== Compounds identified in dried black pepper (Piper nigrum) by LC-MS/MS ==

Dried black peppercorns were frozen, extracted with ethanol and analysed by reverse-phase liquid chromatography with tandem mass spectrometry in positive ion mode. Compounds were named by matching fragmentation spectra to reference libraries. Piperine, the alkaloid that gives pepper its pungency, is an amide of piperic acid and piperidine.

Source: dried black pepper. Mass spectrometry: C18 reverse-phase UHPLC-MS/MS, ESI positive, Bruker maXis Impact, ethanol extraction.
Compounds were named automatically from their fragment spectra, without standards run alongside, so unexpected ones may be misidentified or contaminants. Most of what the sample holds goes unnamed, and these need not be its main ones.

• Feruloyltyramine
• N-Feruloyl-3-methoxytyramine
• N-trans-Sinapoyltyramine
• Piperanine
• Piperine
• Piperlonguminine
• Pipernonaline
• Piperolein B
• Piperylin

Most identifications are piperamides, related alkaloids such as piperanine, piperlonguminine, pipernonaline, piperolein B and piperylin that differ in chain length, saturation or amine group. Several hydroxycinnamoyl tyramine amides, including feruloyltyramine, are also known from Piper species.